# Protein content of roots from 6-day-old bread wheat (Triticum aestivum) seedlings grown without flooding or seed irradiation (rows 1–265 of 6100)

Wheat seeds were sown in silica sand without millimeter-wave pre-treatment and grown for six days under normal, non-flooded conditions. Proteins were then extracted from the roots and measured by label-free LC-MS/MS. These roots are the untreated baseline for a study testing whether millimeter-wave irradiation of seeds helps seedlings cope with submergence.

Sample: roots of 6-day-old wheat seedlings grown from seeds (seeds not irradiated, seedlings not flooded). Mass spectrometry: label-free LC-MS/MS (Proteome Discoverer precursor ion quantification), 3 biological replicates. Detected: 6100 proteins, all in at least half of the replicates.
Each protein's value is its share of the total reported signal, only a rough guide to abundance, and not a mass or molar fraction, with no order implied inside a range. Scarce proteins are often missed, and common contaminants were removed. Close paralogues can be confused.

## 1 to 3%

| gene or accession | protein |
| --- | --- |
| A0A3B6LDV5 | 5-methyltetrahydropteroyltriglutamate--homocysteine S-methyltransferase |
| atp2 | ATP synthase subunit beta |
| LOC542819 | Phenylalanine ammonia-lyase |

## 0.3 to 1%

| gene | protein |
| --- | --- |
| 14R2 | 14-3-3 protein |
| A0A3B6I318 | Tr-type G domain-containing protein |
| ATPA | ATP synthase subunit alpha, mitochondrial |
| CyP3 | Peptidyl-prolyl cis-trans isomerase |
| FBA15 | Fructose-bisphosphate aldolase |
| GLU1A | 4-hydroxy-7-methoxy-3-oxo-3,4-dihydro-2H-1,4-benzoxazin-2-yl glucoside beta-D-glucosidase 1a, chloroplastic |
| ha1 | Plasma membrane ATPase |
| Hsp90.3-A1 | Heat shock protein 90 |
| LOC123051366 | L-ascorbate peroxidase |
| LOC123078694 | Isocitrate dehydrogenase |
| LOC123079556 | Phosphoglycerate mutase (2,3-diphosphoglycerate-independent) |
| LOC123085550 | Elongation factor 1-alpha |
| LOC123086338 | Clathrin heavy chain |
| LOC123087362 | 5-methyltetrahydropteroyltriglutamate--homocysteine S-methyltransferase |
| LOC123093165 | Uncharacterized protein |
| LOC123097883 | UDP-glucuronate decarboxylase |
| LOC123102003 | Phosphopyruvate hydratase |
| LOC123103374 | 40S ribosomal protein S19 |
| LOC123104746 | UTP--glucose-1-phosphate uridylyltransferase |
| LOC123105403 | Ribos_L4_asso_C domain-containing protein |
| LOC123105663 | ADF-H domain-containing protein |
| LOC123127623 | Glyceraldehyde-3-phosphate dehydrogenase |
| LOC123128206 | ADP/ATP translocase |
| LOC123132578 | Phosphoglycerate kinase |
| LOC123145026 | S-adenosylmethionine synthase |
| LOC123151259 | Sucrose synthase |
| LOC123160549 | Eukaryotic initiation factor eIF4A |
| LOC123180607 | Ubiquitin |
| LOC123181082 | Malate dehydrogenase |
| LOC542817 | Uncharacterized protein |
| LOC542991 | Glutathione S-transferase |
| LOC543001 | Glutathione transferase |
| LOC543120 | Actin |
| LOC543328 | Phosphoenolpyruvate carboxylase |
| LOC543332 | UDP-arabinopyranose mutase |
| LOC780589 | V-ATPase 69 kDa subunit |
| pdi3 | Protein disulfide-isomerase |
| Prx112-A | Peroxidase |
| RPL3-B2 | Ribosomal protein L3-B2 |
| SAHH | Adenosylhomocysteinase |
| TRAES_3BF052700140CFD_c1 | 6-phosphogluconate dehydrogenase, decarboxylating |
| TRAES_3BF079100070CFD_c1 | Triosephosphate isomerase, cytosolic |
| TUBA | Tubulin alpha chain |
| TUBB4 | Tubulin beta-4 chain |

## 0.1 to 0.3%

| gene name | description |
| --- | --- |
| 14R1 | 14-3-3 protein |
| A0A1W5RML9 | 40S ribosomal protein SA |
| A0A3B5XX22 | Malic enzyme |
| A0A3B5Y4E5 | Phosphotransferase |
| A0A3B5Y5J8 | WD_REPEATS_REGION domain-containing protein |
| A0A3B5YUE8 | 60S ribosomal protein L11 |
| A0A3B5ZQY1 | Importin subunit alpha |
| A0A3B5ZQY5 | Uncharacterized protein |
| A0A3B6D742 | Ricin B lectin domain-containing protein |
| A0A3B6ELG3 | Aspartate aminotransferase |
| A0A3B6ITY9 | Histone H2A |
| A0A3B6LDJ7 | Thaumatin-like protein |
| A0A3B6LFK9 | 5-methyltetrahydropteroyltriglutamate--homocysteine S-methyltransferase |
| A0A3B6NLQ9 | Calnexin |
| A0A3B6TBF6 | Large ribosomal subunit protein uL6 alpha-beta domain-containing protein |
| Acc-1 | Acetyl-CoA carboxylase |
| arf | ADP-ribosylation factor |
| BiP3 | ER molecular chaperone |
| CAMPLR22A2D_LOCUS1597 | Genome assembly, chromosome: II |
| CAMPLR22A2D_LOCUS1848 | Genome assembly, chromosome: II |
| CAMPLR22A2D_LOCUS2301 | 40S ribosomal protein S12 |
| CAMPLR22A2D_LOCUS2580 | Eukaryotic translation initiation factor 5A |
| CAMPLR22A2D_LOCUS2741 | 40S ribosomal protein S8 |
| CAMPLR22A2D_LOCUS2947 | Genome assembly, chromosome: II |
| CAMPLR22A2D_LOCUS3812 | Genome assembly, chromosome: II |
| CAMPLR22A2D_LOCUS4912 | Serine hydroxymethyltransferase |
| COR410 | Dehydrin COR410 |
| DHAR | Dehydroascorbate reductase |
| FBA14 | Fructose-bisphosphate aldolase |
| FBA3 | Fructose-bisphosphate aldolase |
| GLU1C | 4-hydroxy-7-methoxy-3-oxo-3,4-dihydro-2H-1,4-benzoxazin-2-yl glucoside beta-D-glucosidase 1c, chloroplastic |
| GLU1D | 4-hydroxy-7-methoxy-3-oxo-3,4-dihydro-2H-1,4-benzoxazin-2-yl glucoside beta-D-glucosidase 1d, chloroplastic |
| GS1 | Glutamine synthetase |
| gstu3 | Glutathione transferase |
| LOC100146090 | V-type proton ATPase subunit C |
| LOC100192196 | Aspartate aminotransferase |
| LOC100313965 | Lipoxygenase |
| LOC100313966 | Lipoxygenase |
| LOC100415882 | Glyceraldehyde-3-phosphate dehydrogenase |
| LOC100682480 | Lipoxygenase |
| LOC101669840 | Polyadenylate-binding protein |
| LOC123043723 | 60S ribosomal protein L22 |
| LOC123046228 | 40S ribosomal protein S17 |
| LOC123047107 | Oryzain alpha chain |
| LOC123047305 | Calreticulin |
| LOC123052269 | Nucleoside diphosphate kinase |
| LOC123054283 | Uncharacterized protein |
| LOC123060376 | KH type-2 domain-containing protein |
| LOC123060546 | Phospholipase D |
| LOC123061175 | ATP citrate synthase |
| LOC123061845 | WD_REPEATS_REGION domain-containing protein |
| LOC123062886 | PfkB domain-containing protein |
| LOC123069208 | Malate dehydrogenase |
| LOC123070589 | Glutaredoxin-dependent peroxiredoxin |
| LOC123076867 | Peroxidase |
| LOC123077234 | Ribosomal_S7 domain-containing protein |
| LOC123077432 | Uncharacterized protein |
| LOC123078211 | Coatomer subunit beta |
| LOC123079586 | S5 DRBM domain-containing protein |
| LOC123085536 | L-ascorbate peroxidase |
| LOC123085748 | Ricin B-type lectin domain-containing protein |
| LOC123086207 | Translationally-controlled tumor protein |
| LOC123087100 | Phosphoglucomutase (alpha-D-glucose-1,6-bisphosphate-dependent) |
| LOC123087230 | Ribonuclease |
| LOC123088118 | Chaperonin CPN60-2, mitochondrial |
| LOC123090881 | UDP-glucose 6-dehydrogenase |
| LOC123093495 | Tonoplast intrinsic protein |
| LOC123093806 | O-methyltransferase domain-containing protein |
| LOC123093940 | Coatomer subunit alpha |
| LOC123094353 | Oxidored_FMN domain-containing protein |
| LOC123096345 | Alcohol dehydrogenase ADH1A |
| LOC123096534 | 40S ribosomal protein S16 |
| LOC123098263 | mitochondrial processing peptidase |
| LOC123098594 | alanine--glyoxylate transaminase |
| LOC123102473 | Heat shock cognate 70 kDa protein |
| LOC123102523 | Ribosomal_L2_C domain-containing protein |
| LOC123104319 | 60S ribosomal protein L7a |
| LOC123104403 | Cysteine synthase |
| LOC123104893 | Ribosomal_L18_c domain-containing protein |
| LOC123105378 | Putative ribosomal protein S18 |
| LOC123105504 | Uncharacterized protein |
| LOC123105606 | Methylenetetrahydrofolate reductase |
| LOC123105612 | 40S ribosomal protein S26 |
| LOC123105863 | Aconitate hydratase |
| LOC123111195 | Pyruvate kinase |
| LOC123111968 | PKS_ER domain-containing protein |
| LOC123112175 | Glutathione transferase |
| LOC123113372 | UDP-glucose 6-dehydrogenase |
| LOC123121342 | Uncharacterized protein |
| LOC123122430 | Phospholipase D |
| LOC123123133 | aldehyde oxidase |
| LOC123127722 | Adenosine kinase |
| LOC123127922 | Tripeptidyl-peptidase II |
| LOC123128761 | CYTOSOL_AP domain-containing protein |
| LOC123132042 | Mitochondrial ATP synthase |
| LOC123135609 | Catalase |
| LOC123139919 | Aconitate hydratase |
| LOC123143777 | 26S proteasome non-ATPase regulatory subunit 2 homolog |
| LOC123144402 | Vacuolar proton pump subunit B |
| LOC123144665 | 60S ribosomal protein L6 |
| LOC123144854 | Succinate--CoA ligase |
| LOC123145687 | Mitochondrial phosphate transporter |
| LOC123146140 | O-methyltransferase domain-containing protein |
| LOC123147584 | PfkB domain-containing protein |
| LOC123147740 | Uncharacterized protein |
| LOC123147902 | T-complex protein 1 subunit gamma |
| LOC123148109 | Glyoxalase I |
| LOC123148639 | 60S acidic ribosomal protein P3 |
| LOC123149626 | HATPase_c domain-containing protein |
| LOC123149694 | O-methyltransferase domain-containing protein |
| LOC123150072 | Aldedh domain-containing protein |
| LOC123160303 | Elongation factor 1-gamma 2 |
| LOC123161455 | Peroxidase |
| LOC123161575 | Peroxidase |
| LOC123162399 | 60S ribosomal protein L13 |
| LOC123165497 | Transketolase |
| LOC123169837 | 60S acidic ribosomal protein P0 |
| LOC123180289 | Glutamate--cysteine ligase |
| LOC123180528 | 40S ribosomal protein S4 |
| LOC123180603 | Dihydrolipoyl dehydrogenase |
| LOC123180792 | Uncharacterized protein |
| LOC123181724 | Peptidase_M24 domain-containing protein |
| LOC123181816 | NAC-A/B domain-containing protein |
| LOC123183165 | Aspartic proteinase |
| LOC123187860 | 30S ribosomal protein S4, chloroplastic |
| LOC123187969 | Ribosomal_L18e/L15P domain-containing protein |
| LOC123189063 | Transket_pyr domain-containing protein |
| LOC123189142 | ATP synthase subunit d, mitochondrial |
| LOC123189664 | Ribosomal_L23eN domain-containing protein |
| LOC123190330 | Glutathione transferase |
| LOC542900 | Acidic ribosomal protein P2 |
| LOC542944 | GTP-binding nuclear protein |
| LOC542963 | 40S ribosomal protein S3a |
| LOC542987 | Triosephosphate isomerase, cytosolic |
| LOC542992 | Glutathione S-transferase |
| LOC543174 | Cytoplasmatic ribosomal protein S13 |
| LOC543180 | Elongation factor 1-beta |
| LOC543315 | Profilin |
| LOC606341 | Ribosomal protein P1 |
| NRX1-2AL | Nucleoredoxin |
| OMT4 | O-methytransferase 4 |
| P05621 | Histone H2B.2 |
| PAL6 | Phenylalanine ammonia-lyase |
| PFP-ALPHA | Pyrophosphate--fructose 6-phosphate 1-phosphotransferase subunit alpha |
| PFP-BETA | Pyrophosphate--fructose 6-phosphate 1-phosphotransferase subunit beta |
| RPS15a | 30S ribosomal protein S8, chloroplastic |
| rps20 | Ribosomal protein S20 |
| TRAES_3BF003200130CFD_c1 | UDP-arabinopyranose mutase |
| TRAES_3BF092100100CFD_c1 | Glycine cleavage system P protein |
| TRAES_3BF114000090CFD_c1 | Salt stress root protein RS1 |
| TRAES_3BF142600080CFD_c1 | Transaldolase |
| TUBB5 | Tubulin beta-5 chain |
| VATE | Vacuolar ATP synthase subunit E |
| VP1-A | H(+)-exporting diphosphatase |

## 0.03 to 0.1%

| gene or accession | name |
| --- | --- |
| A0A3B5Z5S1 | Ketol-acid reductoisomerase |
| A0A3B6HY41 | Aldehyde dehydrogenase |
| A0A3B6LY08 | Water stress and hypersensitive response domain-containing protein |
| A0A3B6NUN7 | Pyruvate dehydrogenase E1 component subunit alpha |
| A0A3B6QDC7 | Citrate synthase |
| A0A3B6UB42 | Glycosyltransferase |
| atpB | ATP synthase subunit beta, chloroplastic |
| CAMPLR22A2D_LOCUS1333 | Genome assembly, chromosome: II |
| CAMPLR22A2D_LOCUS2465 | Genome assembly, chromosome: II |
| CAMPLR22A2D_LOCUS2985 | Histone H3 |
| CAMPLR22A2D_LOCUS542 | 40S ribosomal protein S6 |
| FKBP70 | 70 kDa peptidyl-prolyl isomerase |
| LOC123039953 | Ribosomal_L16 domain-containing protein |
| LOC123044160 | Phospho-2-dehydro-3-deoxyheptonate aldolase |
| LOC123044441 | Succinate--CoA ligase |
| LOC123047406 | Pyruvate kinase |
| LOC123056975 | CRAL-TRIO domain-containing protein |
| LOC123077174 | 3-hydroxyacyl-CoA dehydrogenase |
| LOC123079774 | Alpha-1,4 glucan phosphorylase |
| LOC123079832 | Ribosomal protein |
| LOC123085815 | Fumarate hydratase |
| LOC123087095 | NADH dehydrogenase [ubiquinone] iron-sulfur protein 1, mitochondrial |
| LOC123087320 | Aminopeptidase |
| LOC123092146 | CCT-theta |
| LOC123092417 | 40S ribosomal protein S7 |
| LOC123092751 | V-type proton ATPase subunit a |
| LOC123096005 | Pept_C1 domain-containing protein |
| LOC123103357 | Protein phosphatase 2A structural subunit |
| LOC123105214 | Succinate dehydrogenase [ubiquinone] flavoprotein subunit, mitochondrial |
| LOC123111568 | Uncharacterized protein |
| LOC123113859 | S5 DRBM domain-containing protein |
| LOC123114473 | RuBisCO large subunit-binding protein subunit alpha, chloroplastic |
| LOC123116987 | ATP synthase subunit gamma, mitochondrial |
| LOC123119218 | 5-methyltetrahydropteroyltriglutamate--homocysteine S-methyltransferase |
| LOC123128938 | Glutathione reductase |
| LOC123136893 | Coatomer subunit beta' |
| LOC123137153 | Glycerophosphodiester phosphodiesterase |
| LOC123138514 | Subtilisin-like protease |
| LOC123139393 | Proliferating cell nuclear antigen |
| LOC123139844 | O-methyltransferase domain-containing protein |
| LOC123143965 | glutathione transferase |
| LOC123144386 | Aminopeptidase |
| LOC123145177 | 60S ribosomal protein L12 |
| LOC123146086 | 60S ribosomal protein L18a |
| LOC123146221 | T-complex protein 1 subunit zeta |
| LOC123150314 | Glycosyltransferase |
| LOC123165042 | AAA domain-containing protein |
| LOC123165192 | 40S ribosomal protein S24 |
| LOC123165250 | 60S ribosomal protein L27 |
| LOC123166848 | C2 domain-containing protein |
| LOC123169679 | CCT-epsilon |
| LOC123182045 | Guanosine nucleotide diphosphate dissociation inhibitor |
| LOC123182518 | NAD(P)H dehydrogenase (quinone) |
| LOC123183154 | Epimerase domain-containing protein |
| LOC542902 | Catalase |
| LOC543436 | Ribosomal protein L19 |
| LOC606337 | Ribosomal_L18e/L15P domain-containing protein |
| P02276 | Histone H2A.2.1 |
| PAL | Phenylalanine ammonia-lyase |
| pdil4-1 | Protein disulfide-isomerase |
| Sar1.4 | GTPase SAR1 |
| TRAES_3BF023000010CFD_c1 | Uncharacterized protein |
| TRAES_3BF151800050CFD_c1 | (bread wheat) hypothetical protein |
| UBA1 | Ubiquitin-activating enzyme E1 1 |

Central carbon metabolism dominates the top of the list, with aldolase, phosphoglycerate kinase, GAPDH, enolase, phosphoglycerate mutase and sucrose synthase all prominent. Phenylalanine ammonia-lyase leads the ranking, and a β-glucosidase that hydrolyses benzoxazinoid glucosides is also high, consistent with active phenylpropanoid and benzoxazinoid defence chemistry in young cereal roots. Enzymes of the methyl cycle (methionine synthase, adenosylhomocysteinase, S-adenosylmethionine synthase) and cell-wall sugar interconversion (UDP-glucuronate decarboxylase, UDP-arabinopyranose mutase, UDP-glucose dehydrogenase) also rank highly, fitting fast-growing root tissue. Values are each protein's share of the total measured protein signal, not absolute amounts.